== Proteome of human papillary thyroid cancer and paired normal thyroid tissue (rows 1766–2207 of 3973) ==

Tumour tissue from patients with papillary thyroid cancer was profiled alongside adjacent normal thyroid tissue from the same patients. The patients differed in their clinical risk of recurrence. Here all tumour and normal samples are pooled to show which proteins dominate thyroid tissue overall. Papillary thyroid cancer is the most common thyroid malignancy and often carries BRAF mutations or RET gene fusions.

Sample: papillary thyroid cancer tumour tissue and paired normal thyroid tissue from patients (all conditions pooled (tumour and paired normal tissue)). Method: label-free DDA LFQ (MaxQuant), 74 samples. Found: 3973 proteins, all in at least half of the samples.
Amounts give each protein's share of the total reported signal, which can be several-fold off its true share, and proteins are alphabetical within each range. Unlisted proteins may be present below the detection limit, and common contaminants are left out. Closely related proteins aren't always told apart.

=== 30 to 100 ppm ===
gene_name	name
ABHD11	sn-1-specific diacylglycerol lipase ABHD11
ACBD3	Golgi resident protein GCP60
ACTC1	Actin, alpha cardiac muscle 1
AFAP1L2	Actin filament-associated protein 1-like 2
AFDN	Afadin
AGK	Acylglycerol kinase, mitochondrial
AIMP1	Aminoacyl tRNA synthase complex-interacting multifunctional protein 1
ALDH18A1	Delta-1-pyrroline-5-carboxylate synthase
ALDH4A1	Delta-1-pyrroline-5-carboxylate dehydrogenase, mitochondrial
AMY1A/AMY1C/AMY1B/…	Alpha-amylase 1A
ANKRD13A	Ankyrin repeat domain-containing protein 13A
ANP32E	Acidic leucine-rich nuclear phosphoprotein 32 family member E
APOC2	Apolipoprotein C-II
ARF5	ADP-ribosylation factor 5
ARFIP1	Arfaptin-1
ARHGAP18	Rho GTPase-activating protein 18
ARL1	ADP-ribosylation factor-like protein 1
ARL8A	ADP-ribosylation factor-like protein 8A
ARMC10	Armadillo repeat-containing protein 10
ATL2	Atlastin-2
ATP6V1C1	V-type proton ATPase subunit C 1
ATP6V1H	V-type proton ATPase subunit H
BCAT2	Branched-chain-amino-acid aminotransferase, mitochondrial
BCL2L13	Bcl-2-like protein 13
BST1	ADP-ribosyl cyclase/cyclic ADP-ribose hydrolase 2
BTF3L4	Transcription factor BTF3 homolog 4
BZW1	eIF5-mimic protein 2
C16orf89	UPF0764 protein C16orf89
CARS1	Cysteine--tRNA ligase, cytoplasmic
CAV2	Caveolin-2
CCDC6	Coiled-coil domain-containing protein 6
CD74	HLA class II histocompatibility antigen gamma chain
CHERP	Calcium homeostasis endoplasmic reticulum protein
CHMP2A	Charged multivesicular body protein 2a
CLIC6	Chloride intracellular channel protein 6
CLINT1	Clathrin interactor 1
CLPTM1L	Lipid scramblase CLPTM1L
CLTB	Clathrin light chain B
CNBP	CCHC-type zinc finger nucleic acid binding protein
CNPY2	Protein canopy homolog 2
CNPY3	Protein canopy homolog 3
COMMD9	COMM domain-containing protein 9
COPS2	COP9 signalosome complex subunit 2
COPS5	COP9 signalosome complex subunit 5
COQ9	Ubiquinone biosynthesis protein COQ9, mitochondrial
CPE	Carboxypeptidase E
CSDE1	Cold shock domain-containing protein E1
CSTB	Cystatin-B
CTBS	Di-N-acetylchitobiase
CTSA	Lysosomal protective protein
CTSG	Cathepsin G
CUL4A	Cullin-4A
CYBC1	Cytochrome b-245 chaperone 1
CYBRD1	Plasma membrane ascorbate-dependent reductase CYBRD1
DAD1	Dolichyl-diphosphooligosaccharide--protein glycosyltransferase subunit DAD1
DCAKD	Dephospho-CoA kinase domain-containing protein
DDX23	Probable ATP-dependent RNA helicase DDX23
DDX42	ATP-dependent RNA helicase DDX42
DHRS1	Dehydrogenase/reductase SDR family member 1
DNAJC10	DnaJ homolog subfamily C member 10
DNASE2	Deoxyribonuclease-2-alpha
DNMT1	DNA (cytosine-5)-methyltransferase 1
DPP9	Dipeptidyl peptidase 9
DSG2	Desmoglein-2
DTD1	D-aminoacyl-tRNA deacylase 1
DTYMK	Thymidylate kinase
DUOX2	Dual oxidase 2
DYNC2H1	Cytoplasmic dynein 2 heavy chain 1
DYNLL1	Dynein light chain 1, cytoplasmic
ECHDC1	Ethylmalonyl-CoA decarboxylase
EEF1E1	Eukaryotic translation elongation factor 1 epsilon-1
EIF2AK2	Interferon-induced, double-stranded RNA-activated protein kinase
EIF2S2	Eukaryotic translation initiation factor 2 subunit 2
EIF4B	Eukaryotic translation initiation factor 4B
EIF4E	Eukaryotic translation initiation factor 4E
ENDOD1	Endonuclease domain-containing 1 protein
ENTPD1	Ectonucleoside triphosphate diphosphohydrolase 1
EPHX2	Bifunctional epoxide hydrolase 2
EPS15	Epidermal growth factor receptor substrate 15
ETF1	Eukaryotic peptide chain release factor subunit 1
EWSR1	RNA-binding protein EWS
EXOC7	Exocyst complex component 7
FABP3	Fatty acid-binding protein, heart
FAF1	FAS-associated factor 1
FAF2	FAS-associated factor 2
FCHO2	F-BAR domain only protein 2
FIS1	Mitochondrial fission 1 protein
FKBP10	Peptidyl-prolyl cis-trans isomerase FKBP10
FKBP9	Peptidyl-prolyl cis-trans isomerase FKBP9
FLAD1	FAD synthase
GALK1	Galactokinase
GAR1	H/ACA ribonucleoprotein complex subunit 1
GATD1	Glutamine amidotransferase-like class 1 domain-containing protein 1
GATM	Glycine amidinotransferase, mitochondrial
GLRX3	Glutaredoxin-3
GLUL	Glutamine synthetase
GMDS	GDP-mannose 4,6 dehydratase
GNA13	Guanine nucleotide-binding protein subunit alpha-13
GOLGA3	Golgin subfamily A member 3
GRB2	Growth factor receptor-bound protein 2
GSTZ1	Maleylacetoacetate isomerase
GYG1	Glycogenin-1
HARS1	Histidine--tRNA ligase, cytoplasmic
HARS2	Histidine--tRNA ligase, mitochondrial
HDGFL2	Hepatoma-derived growth factor-related protein 2
HINT3	Adenosine 5'-monophosphoramidase HINT3
HLA-B	HLA class I histocompatibility antigen, B alpha chain
HMOX2	Heme oxygenase 2
HNMT	Histamine N-methyltransferase
HPCAL1	Hippocalcin-like protein 1
HSPA12A	Heat shock 70 kDa protein 12A
HTATSF1	17S U2 SnRNP complex component HTATSF1
IGFALS	Insulin-like growth factor-binding protein complex acid labile subunit
IGHV3-49	Immunoglobulin heavy variable 3-49
INF2	Inverted formin-2
IPO9	Importin-9
ISOC2	Isochorismatase domain-containing protein 2
ITGB2	Integrin beta-2
ITGB3	Integrin beta-3
ITGB5	Integrin beta-5
ITIH5	Inter-alpha-trypsin inhibitor heavy chain H5
KYAT3	Kynurenine--oxoglutarate transaminase 3
LACTB	Serine beta-lactamase-like protein LACTB, mitochondrial
LAMA1	Laminin subunit alpha-1
LAMTOR2	Ragulator complex protein LAMTOR2
LEMD2	LEM domain-containing protein 2
LIMA1	LIM domain and actin-binding protein 1
LMCD1	LIM and cysteine-rich domains protein 1
LRP2	Low-density lipoprotein receptor-related protein 2
LSM2	U6 snRNA-associated Sm-like protein LSm2
LSM4	U6 snRNA-associated Sm-like protein LSm4
MAN2B2	Epididymis-specific alpha-mannosidase
MAP1B	Microtubule-associated protein 1B
MAP1S	Microtubule-associated protein 1S
MAP2K2	Dual specificity mitogen-activated protein kinase kinase 2
MAPK14	Mitogen-activated protein kinase 14
MBOAT7	Membrane-bound acylglycerophosphatidylinositol O-acyltransferase MBOAT7
MFAP2	Microfibrillar-associated protein 2
MMP2	72 kDa type IV collagenase
MOB1A/MOB1B	MOB kinase activator 1A
MPRIP	Myosin phosphatase Rho-interacting protein
MPV17	Mitochondrial inner membrane protein Mpv17
MROH1	Maestro heat-like repeat-containing protein family member 1
MT-CO3	Cytochrome c oxidase subunit 3
MTAP	S-methyl-5'-thioadenosine phosphorylase
MTARC2	Mitochondrial amidoxime reducing component 2
MTCH1	Mitochondrial carrier homolog 1
MTREX	Exosome RNA helicase MTR4
MYADM	Myeloid-associated differentiation marker
MYG1	MYG1 exonuclease
MYO1G	Unconventional myosin-Ig
NAP1L1	Nucleosome assembly protein 1-like 1
NCAM1	Neural cell adhesion molecule 1
NDUFA10	NADH dehydrogenase [ubiquinone] 1 alpha subcomplex subunit 10, mitochondrial
NDUFA8	NADH dehydrogenase [ubiquinone] 1 alpha subcomplex subunit 8
NDUFB10	NADH dehydrogenase [ubiquinone] 1 beta subcomplex subunit 10
NDUFB7	NADH dehydrogenase [ubiquinone] 1 beta subcomplex subunit 7
NDUFS6	NADH dehydrogenase [ubiquinone] iron-sulfur protein 6, mitochondrial
NEK9	Serine/threonine-protein kinase Nek9
NHLRC2	NHL repeat-containing protein 2
NNMT	Nicotinamide N-methyltransferase
NPLOC4	Nuclear protein localization protein 4 homolog
NT5C	5'(3')-deoxyribonucleotidase, cytosolic type
NT5C3A	Cytosolic 5'-nucleotidase 3A
NTPCR	Cancer-related nucleoside-triphosphatase
NUBP2	Cytosolic Fe-S cluster assembly factor NUBP2
NUBPL	Iron-sulfur cluster transfer protein NUBPL
NUCKS1	Nuclear ubiquitous casein and cyclin-dependent kinase substrate 1
OCIAD2	OCIA domain-containing protein 2
OLFML3	Olfactomedin-like protein 3
PAPSS1	Bifunctional 3'-phosphoadenosine 5'-phosphosulfate synthase 1
PDCD10	Programmed cell death protein 10
PDCD5	Programmed cell death protein 5
PFDN5	Prefoldin subunit 5
PFDN6	Prefoldin subunit 6
PGLYRP2	N-acetylmuramoyl-L-alanine amidase
PHF5A	PHD finger-like domain-containing protein 5A
PLEKHO2	Pleckstrin homology domain-containing family O member 2
PLGRKT	Plasminogen receptor (KT)
POF1B	Protein POF1B
POLR2B	DNA-directed RNA polymerase II subunit RPB2
PON1	Serum paraoxonase/arylesterase 1
PPCS	Phosphopantothenate--cysteine ligase
PPIL3	Peptidyl-prolyl cis-trans isomerase-like 3
PPP3R1	Calcineurin subunit B type 1
PPP5C	Serine/threonine-protein phosphatase 5
PPP6C	Serine/threonine-protein phosphatase 6 catalytic subunit
PRKACA	cAMP-dependent protein kinase catalytic subunit alpha
PROS1	Vitamin K-dependent protein S
PRPF40A	Pre-mRNA-processing factor 40 homolog A
PRPSAP2	Phosphoribosyl pyrophosphate synthase-associated protein 2
PRTN3	Myeloblastin
PSMF1	Proteasome inhibitor PI31 subunit
PSPC1	Paraspeckle component 1
PTGES2	Prostaglandin E synthase 2
PTGFRN	Prostaglandin F2 receptor negative regulator
PTPRA	Receptor-type tyrosine-protein phosphatase alpha
PYGL	Glycogen phosphorylase, liver form
QSOX1	Sulfhydryl oxidase 1
RAB24	Ras-related protein Rab-24
RAD23A	UV excision repair protein RAD23 homolog A
RALA	Ras-related protein Ral-A
RANGAP1	Ran GTPase-activating protein 1
RBM14	RNA-binding protein 14
RBM8A	RNA-binding protein 8A
RFTN1	Raftlin
RPL27	Large ribosomal subunit protein eL27
RPL35A	Large ribosomal subunit protein eL33
RPRD1B	Regulation of nuclear pre-mRNA domain-containing protein 1B
RRAGC	Ras-related GTP-binding protein C
SAR1B	Small COPII coat GTPase SAR1B
SCAMP2	Secretory carrier-associated membrane protein 2
SDF2L1	Stromal cell-derived factor 2-like protein 1
SEC13	Protein SEC13 homolog
SEL1L	Protein sel-1 homolog 1
SF1	Splicing factor 1
SF3B6	Splicing factor 3B subunit 6
SGSH	N-sulphoglucosamine sulphohydrolase
SGTA	Small glutamine-rich tetratricopeptide repeat-containing protein alpha
SHTN1	Shootin-1
SKIC2	Superkiller complex protein 2
SLC27A1	Long-chain fatty acid transport protein 1
SLC34A2	Sodium-dependent phosphate transport protein 2B
SLC3A2	Amino acid transporter heavy chain SLC3A2
SLC44A2	Choline transporter-like protein 2
SLK	STE20-like serine/threonine-protein kinase
SNCA	Alpha-synuclein
SNRNP40	U5 small nuclear ribonucleoprotein 40 kDa protein
SNRNP70	U1 small nuclear ribonucleoprotein 70 kDa
SNRPA1	U2 small nuclear ribonucleoprotein A'
SNRPB2	U2 small nuclear ribonucleoprotein B''
SNRPF	Small nuclear ribonucleoprotein F
SNX18	Sorting nexin-18
SORT1	Sortilin
SPCS3	Signal peptidase complex subunit 3
SPTLC1	Serine palmitoyltransferase 1
SSH3	Protein phosphatase Slingshot homolog 3
STAT5B	Signal transducer and activator of transcription 5B
STXBP3	Syntaxin-binding protein 3
TAP2	Antigen peptide transporter 2
TAPBP	Tapasin
TARDBP	TAR DNA-binding protein 43
TBCB	Tubulin-folding cofactor B
TFAM	Transcription factor A, mitochondrial
THNSL1	Threonine synthase-like 1
THYN1	Thymocyte nuclear protein 1
TIAL1	Nucleolysin TIAR
TIMM44	Mitochondrial import inner membrane translocase subunit TIM44
TJP2	Tight junction protein 2
TK2	Thymidine kinase 2, mitochondrial
TM9SF3	Transmembrane 9 superfamily member 3
TMEM245	Transmembrane protein 245
TMTC3	Protein O-mannosyl-transferase TMTC3
TNNI1	Troponin I, slow skeletal muscle
TOM1L2	TOM1-like protein 2
TPPP3	Tubulin polymerization-promoting protein family member 3
TRIM47	E3 ubiquitin-protein ligase TRIM47
UBE2M	NEDD8-conjugating enzyme Ubc12
VAMP8	Vesicle-associated membrane protein 8
VBP1	Prefoldin subunit 3
WDFY1	WD repeat and FYVE domain-containing protein 1

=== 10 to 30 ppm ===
gene	protein_name
AASDHPPT	L-aminoadipate-semialdehyde dehydrogenase-phosphopantetheinyl transferase
ABHD12	Lysophosphatidylserine lipase ABHD12
ABI1	Abl interactor 1
ACOT7	Cytosolic acyl coenzyme A thioester hydrolase
ACSF3	Malonate--CoA ligase ACSF3, mitochondrial
AKT2	RAC-beta serine/threonine-protein kinase
ALOX5AP	Arachidonate 5-lipoxygenase-activating protein
APIP	Methylthioribulose-1-phosphate dehydratase
APOO	MICOS complex subunit MIC26
ARHGEF1	Rho guanine nucleotide exchange factor 1
ASMTL	Probable bifunctional dTTP/UTP pyrophosphatase/methyltransferase protein
ATG3	Ubiquitin-like-conjugating enzyme ATG3
ATP1B3	Sodium/potassium-transporting ATPase subunit beta-3
AUH	Methylglutaconyl-CoA hydratase, mitochondrial
BACC1	BPTF-associated chromatin complex component 1
BAG2	BAG family molecular chaperone regulator 2
BLMH	Bleomycin hydrolase
C8G	Complement component C8 gamma chain
CASP1	Caspase-1
CCDC93	Coiled-coil domain-containing protein 93
CCS	Copper chaperone for superoxide dismutase
CD36	Platelet glycoprotein 4
CD63	CD63 antigen
CDIPT	CDP-diacylglycerol--inositol 3-phosphatidyltransferase
CERT1	Ceramide transfer protein
CHP1	Calcineurin B homologous protein 1
CLN5	Bis(monoacylglycero)phosphate synthase CLN5
CMBL	Carboxymethylenebutenolidase homolog
CNRIP1	CB1 cannabinoid receptor-interacting protein 1
COMP	Cartilage oligomeric matrix protein
COPG2	Coatomer subunit gamma-2
COPS8	COP9 signalosome complex subunit 8
CPD	Carboxypeptidase D
CREG1	Protein CREG1
CSNK1A1/CSNK1A1L	Casein kinase I isoform alpha
CTBP2	C-terminal-binding protein 2
CTSS	Cathepsin S
CUL2	Cullin-2
CYP20A1	Cytochrome P450 20A1
DCTN3	Dynactin subunit 3
DDI2	Protein DDI1 homolog 2
DERA	Deoxyribose-phosphate aldolase
DNAJA2	DnaJ homolog subfamily A member 2
DNAJC9	DnaJ homolog subfamily C member 9
DUSP23	Dual specificity protein phosphatase 23
EBP	3-beta-hydroxysteroid-Delta(8),Delta(7)-isomerase
ECE1	Endothelin-converting enzyme 1
ECHDC3	Enoyl-CoA hydratase domain-containing protein 3, mitochondrial
ECM1	Extracellular matrix protein 1
ECPAS	Proteasome adapter and scaffold protein ECM29
EFEMP2	EGF-containing fibulin-like extracellular matrix protein 2
EIF3G	Eukaryotic translation initiation factor 3 subunit G
ELOB	Elongin-B
EML3	Echinoderm microtubule-associated protein-like 3
EPS8L2	Epidermal growth factor receptor kinase substrate 8-like protein 2
FAM114A1	Protein NOXP20
FAM162A	Protein FAM162A
FBLL1	RNA 2'-O-methyltransferase FBLL1
FBP2	Fructose-1,6-bisphosphatase isozyme 2
FKBP15	FK506-binding protein 15
FUCA2	Plasma alpha-L-fucosidase
GBF1	Golgi-specific brefeldin A-resistance guanine nucleotide exchange factor 1
GCA	Grancalcin
GLA	Alpha-galactosidase A
GSTT1	Glutathione S-transferase theta-1
H2AX	Histone H2AX
HDHD3	Haloacid dehalogenase-like hydrolase domain-containing protein 3
HGS	Hepatocyte growth factor-regulated tyrosine kinase substrate
HMGN1	Non-histone chromosomal protein HMG-14
HNRNPLL	Heterogeneous nuclear ribonucleoprotein L-like
HYI	Putative hydroxypyruvate isomerase
IFI30	Gamma-interferon-inducible lysosomal thiol reductase
IFIT5	Interferon-induced protein with tetratricopeptide repeats 5
IGHV1-2	Immunoglobulin heavy variable 1-2
IGHV1-3	Immunoglobulin heavy variable 1-3
IGKV4-1	Immunoglobulin kappa variable 4-1
IGLV1-47	Immunoglobulin lambda variable 1-47
ITGA6	Integrin alpha-6
LCN2	Neutrophil gelatinase-associated lipocalin
LRRC15	Leucine-rich repeat-containing protein 15
LRRC40	Leucine-rich repeat-containing protein 40
LTBP4	Latent-transforming growth factor beta-binding protein 4
MAN2C1	Alpha-mannosidase 2C1
MCU	Calcium uniporter protein, mitochondrial
ME3	NADP-dependent malic enzyme, mitochondrial
MFSD10	Major facilitator superfamily domain-containing protein 10
MGST2	Microsomal glutathione S-transferase 2
MIA3	Transport and Golgi organization protein 1 homolog
MLYCD	Malonyl-CoA decarboxylase, mitochondrial
MNDA	Myeloid cell nuclear differentiation antigen
MRPL58	Large ribosomal subunit protein mL62
MRPS35	Small ribosomal subunit protein mS35
MTX2	Metaxin-2
MXRA7	Matrix-remodeling-associated protein 7
MYO18A	Unconventional myosin-XVIIIa
NCKAP1L	Nck-associated protein 1-like
NDUFA7	NADH dehydrogenase [ubiquinone] 1 alpha subcomplex subunit 7
NDUFB8	NADH dehydrogenase [ubiquinone] 1 beta subcomplex subunit 8, mitochondrial
NDUFS5	NADH dehydrogenase [ubiquinone] iron-sulfur protein 5
NECAP2	Adaptin ear-binding coat-associated protein 2
NENF	Neudesin
NFU1	NFU1 iron-sulfur cluster scaffold homolog, mitochondrial
NRAS	GTPase NRas
NUDT9	ADP-ribose pyrophosphatase, mitochondrial
NUP155	Nuclear pore complex protein Nup155
P4HA1	Prolyl 4-hydroxylase subunit alpha-1
PBDC1	Protein PBDC1
PDE5A	cGMP-specific 3',5'-cyclic phosphodiesterase
PDHX	Pyruvate dehydrogenase protein X component, mitochondrial
PLCD1	1-phosphatidylinositol 4,5-bisphosphate phosphodiesterase delta-1
PLOD3	Multifunctional procollagen lysine hydroxylase and glycosyltransferase LH3
PNPT1	Polyribonucleotide nucleotidyltransferase 1, mitochondrial
POGLUT3	Protein O-glucosyltransferase 3
POLR2A	DNA-directed RNA polymerase II subunit RPB1
PPM1F	Protein phosphatase 1F
PPM1G	Protein phosphatase 1G
PPME1	Protein phosphatase methylesterase 1
PPP1R21	Protein phosphatase 1 regulatory subunit 21
PRKRA	Interferon-inducible double-stranded RNA-dependent protein kinase activator A
PSAP	Prosaposin
PTBP3	Polypyrimidine tract-binding protein 3
PTGIS	Prostacyclin synthase
PURB	Transcriptional regulator protein Pur-beta
RAB6B	Ras-related protein Rab-6B
RAB8B	Ras-related protein Rab-8B
RANBP3	Ran-binding protein 3
RASA1	Ras GTPase-activating protein 1
RASAL1	RasGAP-activating-like protein 1
RBM12	RNA-binding protein 12
RBM4	RNA-binding protein 4
RCC1	Regulator of chromosome condensation
RELA	Transcription factor p65
RGN	Regucalcin
RNPS1	RNA-binding protein with serine-rich domain 1
ROCK1	Rho-associated protein kinase 1
RPA3	Replication protein A 14 kDa subunit
RRM2B	Ribonucleoside-diphosphate reductase subunit M2 B
RTCA	RNA 3'-terminal phosphate cyclase
SDF4	45 kDa calcium-binding protein
SF3B4	Splicing factor 3B subunit 4
SH3GL1	Endophilin-A2
SKIC8	Superkiller complex protein 8
SMS	Spermine synthase
SNRPC	U1 small nuclear ribonucleoprotein C
SRM	Spermidine synthase
SRP68	Signal recognition particle subunit SRP68
SRSF11	Serine/arginine-rich splicing factor 11
SRSF5	Serine/arginine-rich splicing factor 5
STAB1	Stabilin-1
STK24	Serine/threonine-protein kinase 24
SUMO1	Small ubiquitin-related modifier 1
SYMPK	Symplekin
TAP1	Antigen peptide transporter 1
TBCD	Tubulin-specific chaperone D
TBL1XR1	F-box-like/WD repeat-containing protein TBL1XR1
TBL2	Transducin beta-like protein 2
TCEAL3/TCEAL6/TCEAL5	Transcription elongation factor A protein-like 3
TLR3	Toll-like receptor 3
TM9SF2	Transmembrane 9 superfamily member 2
TMT1B	Thiol S-methyltransferase TMT1B
TOMM20	Mitochondrial import receptor subunit TOM20 homolog
TRA2B	Transformer-2 protein homolog beta
TRMT10C	tRNA methyltransferase 10 homolog C
TSHR	Thyrotropin receptor
TUBB4B	Tubulin beta-4B chain
UBA7	Ubiquitin-like modifier-activating enzyme 7
UBE4A	Ubiquitin conjugation factor E4 A
UBLCP1	Ubiquitin-like domain-containing CTD phosphatase 1
UBXN1	UBX domain-containing protein 1
UCHL1	Ubiquitin carboxyl-terminal hydrolase isozyme L1
UFC1	Ubiquitin-fold modifier-conjugating enzyme 1
UMPS	Uridine 5'-monophosphate synthase
VPS36	Vacuolar protein-sorting-associated protein 36
VPS45	Vacuolar protein sorting-associated protein 45
VWA8	von Willebrand factor A domain-containing protein 8
WASHC4	WASH complex subunit 4
WASHC5	WASH complex subunit 5
WDR44	WD repeat-containing protein 44
XRN2	5'-3' exoribonuclease 2
YAP1	Transcriptional coactivator YAP1
ZNF207	BUB3-interacting and GLEBS motif-containing protein ZNF207